Title: Sart1 U4/U6.U5 tri-snRNP-associated protein 1 in Mus musculus (entries 1 to 162 of 324)

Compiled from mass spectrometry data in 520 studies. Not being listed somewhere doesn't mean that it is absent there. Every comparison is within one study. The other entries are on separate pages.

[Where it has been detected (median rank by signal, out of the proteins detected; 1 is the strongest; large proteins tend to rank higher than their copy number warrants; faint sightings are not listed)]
colon epithelium (Mus musculus with Citrobacter rodentium) — #350 of 6300 (1 study)
activated CD4+ T cells — #300 of 4600 (2 studies, 270 to 340)
naive CD4+ T cells — #350 of 3500 (4 studies, 210 to 1100)
induced regulatory T cells — #400 of 3800 (1 study)
spermatogonia — #520 of 5900 (2 studies, 420 to 620)
spermatocytes — #610 of 7000 (1 study)
Th2 cells — #650 of 7200 (2 studies, 330 to 980)
E0771 cells — #650 of 6000 (1 study)
B cells — #690 of 6000 (3 studies, 570 to 800)
spleen B cells — #690 of 5900 (2 studies, 660 to 720)
naive CD8+ T cells — #620 of 4700 (2 studies, 410 to 820)
MutuDC cells — #740 of 6400 (1 study)
posterior presomitic mesoderm — #790 of 7400 (1 study)
anterior presomitic mesoderm — #840 of 7500 (1 study)
lymph node T cells — #820 of 7000 (1 study)
somites — #850 of 7500 (1 study)
activated B cells — #870 of 7800 (2 studies, 770 to 980)
ML-1 cells — #840 of 7000 (1 study)
MH22a cells — #860 of 6300 (1 study)
bone marrow pro/pre-B cells — #700 of 4200 (1 study)
blood progenitor cells — #990 of 8300 (1 study)
hepatoma cells — #1000 of 8600 (1 study)
head — #850 of 5800 (1 study)
lung fibroblasts — #950 of 7100 (1 study)
hematopoietic stem cells — #810 of 5100 (2 studies, 700 to 920)
γδT17 cells — #900 of 6100 (1 study)
embryo head — #1000 of 7400 (1 study)
LLC cells — #870 of 5500 (1 study)
embryo — #900 of 5700 (1 study)
cortical GFP-negative cells — #760 of 3900 (2 studies, 260 to 1300)
cortical neurons (Mus musculus with West Nile virus) — #860 of 4800 (1 study)
KP-1 cells — #750 of 3600 (1 study)
Th17 cells — #840 of 4600 (2 studies, 550 to 1100)
pancreatic cancer organoids — #950 of 5100 (1 study)
cytotoxic T cells — #1100 of 6600 (5 studies, 940 to 1400)
activated splenocytes — #950 of 5000 (1 study)
CD4+ T cells — #1100 of 6100 (9 studies, middle half 860 to 1400)
CD8+ T cells — #1100 of 6500 (14 studies, middle half 740 to 1300)
Hoxb8-FL cells — #730 of 2600 (1 study)
KPK cells — #880 of 3700 (1 study)
CLU177 cells — #940 of 4100 (1 study)
muscle satellite cells — #760 of 2700 (1 study)
Ba/F3 cells — #1000 of 4900 (3 studies, 900 to 1100)
kidney medullary cells — #960 of 4200 (1 study)
lineage-negative bone marrow cells — #950 of 4000 (1 study)
T cells — #1100 of 5100 (4 studies, 830 to 1500)
B16-F10 cells — #1300 of 7400 (1 study)
fibroblasts — #1200 of 6400 (2 studies, 1000 to 1400)
neocortex — #1100 of 5100 (1 study)
colon (Mus musculus with Citrobacter rodentium) — #1000 of 4700 (1 study)
preCFU-E bone marrow progenitors — #1000 of 4400 (1 study)
embryonic cerebral cortex — #1200 of 6200 (2 studies, 730 to 1700)
orthotopic ovarian tumor — #470 of 930 (1 study)
dendritic cells — #370 of 560 (1 study)
alveolar type 2 cells — #960 of 3700 (1 study)
forebrain — #1400 of 7600 (1 study)
gastruloids — #1100 of 5000 (1 study)
round spermatids — #1300 of 6100 (2 studies, 750 to 1800)
preMegE bone marrow progenitors — #1000 of 4200 (1 study)
B16 cells — #1200 of 5600 (1 study)
intestine — #1400 of 7600 (3 studies, 1400 to 2600)
retinal progenitor cells — #1200 of 4700 (1 study)
hepatocytes — #1400 of 6600 (3 studies, 1000 to 2300)
cortical cultures — #560 of 1100 (1 study)
AML cells — #1300 of 5600 (1 study)
Neuro-2a cells — #1500 of 6900 (3 studies, 1100 to 2100)
natural killer cells — #1200 of 4600 (2 studies, 940 to 1400)
embryonic stem cells — #1200 of 4900 (26 studies, middle half 1000 to 1400)
peritoneal exudate cells — #1200 of 4700 (1 study)
skin fibroblasts — #1300 of 5400 (1 study)
dentate gyrus — #1300 of 4700 (1 study)
mammary tumor cells — #940 of 2700 (1 study)
pluripotent stem cells — #1500 of 7000 (1 study)
spinal cord stem cell cultures — #1300 of 4900 (1 study)
pre-B cells — #1000 of 3000 (2 studies, 820 to 1200)
liver sinusoidal endothelial cells — #1500 of 6500 (1 study)
intestinal organoids — #1300 of 4600 (3 studies, 1100 to 2700)
LM3 cells — #1400 of 5800 (1 study)
mIMCD-3 cells — #1300 of 5100 (2 studies, 830 to 1900)
IMG microglial cells — #1700 of 7700 (2 studies, 1500 to 1900)
lung adenocarcinoma cells — #1400 of 5500 (1 study)
glomerular endothelial cells — #1200 of 4000 (1 study)
thymus — #1700 of 7800 (3 studies, 1400 to 2400)
neural stem cells — #1200 of 4000 (3 studies, 830 to 1700)
J774A.1 cells — #1500 of 5900 (1 study)
Pfa1 cells — #1200 of 4100 (1 study)
T-cell blasts — #1300 of 4100 (1 study)
BMA3.1A7 cells — #1500 of 5500 (1 study)
MEF cells — #1400 of 5100 (1 study)
inhibitory forebrain neurons — #1200 of 3800 (1 study)
primary neurons — #1900 of 9200 (1 study)
C2C12 cells — #1600 of 6100 (2 studies, 1400 to 1700)
marginal zone B cells — #1400 of 4900 (1 study)
splenic marginal zone B cells — #1400 of 4900 (1 study)
neural progenitor cells — #1400 of 4600 (2 studies, 1200 to 1500)
CGR8 cells — #1600 of 6000 (1 study)
liver endothelial cells — #1300 of 4100 (1 study)
mast cells — #1600 of 6600 (1 study)
colon epithelial cells — #1400 of 4700 (5 studies, 920 to 1600)
small cell lung cancer cells — #1500 of 5700 (1 study)
bone marrow monocytes — #1300 of 4100 (1 study)
neural retina — #1600 of 6200 (2 studies, 1400 to 1800)
NIH-3T3 cells — #1400 of 4900 (7 studies, 960 to 1700)
ovary — #1700 of 6900 (2 studies, 1200 to 2300)
back skin — #1300 of 3600 (1 study)
microglia — #1700 of 6100 (8 studies, middle half 1400 to 2000)
tail tendon — #1000 of 2300 (1 study)
glomeruli — #2100 of 9700 (1 study)
blastocyst — #1400 of 4400 (3 studies, 1300 to 2000)
pancreatic cancer cells — #1800 of 7100 (1 study)
blood basophils — #1300 of 3700 (1 study)
spleen — #1900 of 7000 (10 studies, middle half 1000 to 2400)
leukemia stem cells — #1700 of 6100 (2 studies, 1400 to 2100)
embryonic fibroblasts — #1600 of 5000 (23 studies, middle half 1300 to 1900)
podocytes — #1700 of 5500 (2 studies)
dentate gyrus granule cell layer — #1400 of 3700 (1 study)
forebrain excitatory neurons — #1600 of 4700 (1 study)
cortical neurons — #1700 of 5800 (6 studies, 830 to 2700)
immortalized bone marrow-derived macrophages — #1500 of 4400 (5 studies, 840 to 1800)
lung tumor — #1700 of 5000 (2 studies, 770 to 2600)
peritoneal macrophages — #1900 of 6800 (1 study)
mesangial cells — #1400 of 3500 (1 study)
CT26 cells — #1100 of 2100 (1 study)
lung tumor-derived cells — #1000 of 1800 (1 study)
EpH4 cells — #1000 of 1800 (1 study)
muscle stem cells — #1800 of 5900 (2 studies, 1700 to 2000)
glomerulus — #1900 of 6100 (3 studies, 1800 to 2300)
mini-oocytes — #1900 of 6000 (1 study)
spinal cord neural stem cells — #1800 of 5400 (1 study)
small intestine epithelium — #1600 of 4200 (2 studies, 1300 to 1900)
immortalized macrophages — #1400 of 3400 (2 studies, 1200 to 1600)
diaphragm — #1900 of 6100 (1 study)
primary myoblasts — #1700 of 5000 (2 studies, 940 to 2500)
osteoclasts — #1400 of 3400 (1 study)
bone marrow inflammatory monocytes — #2000 of 6700 (1 study)
Pfa1 embryonic fibroblasts — #1100 of 1900 (1 study)
macrophages — #1800 of 5500 (2 studies, 1600 to 2100)
cerebral cortex — #2000 of 6600 (5 studies, 750 to 2600)
Hoxb8 progenitor cells — #1700 of 4800 (1 study)
cancer-associated fibroblasts — #1900 of 5500 (1 study)
NSC-34 cells — #2000 of 6300 (1 study)
iKras PDAC cells — #1800 of 5100 (1 study)
peritoneal mast cells — #1700 of 4700 (1 study)
neuroblastoma tumor — #2300 of 8200 (2 studies, 2200 to 2400)
abscess interface (Mus musculus with Staphylococcus aureus) — #1200 of 2200 (1 study)
femur — #2000 of 6200 (1 study)
N9 microglia — #2100 of 6300 (1 study)
AML12 cells — #1600 of 4100 (3 studies, 1200 to 2300)
skeletal muscle — #1900 of 5600 (4 studies, 1200 to 3000)
NCU10K cells — #1600 of 3600 (1 study)
splenic CD4+ T cells — #1100 of 1700 (1 study)
GT1-7 cells — #1700 of 4200 (1 study)
pelvis — #2100 of 6100 (1 study)
forepaw — #1600 of 3500 (1 study)
lung neutrophils — #1700 of 4000 (2 studies, 1400 to 1900)
intestinal crypts — #1600 of 3800 (2 studies, 1200 to 2100)
bone marrow-derived dendritic cells — #1500 of 3200 (1 study)
bEnd.3 cells — #1900 of 5300 (2 studies, 1600 to 2300)
RAW264.7 cells — #1900 of 5100 (4 studies, 610 to 2500)
retina — #1800 of 4400 (13 studies, middle half 1300 to 2100)
circle of Willis — #1700 of 4000 (1 study)
hematopoietic progenitor cells — #2200 of 6600 (1 study)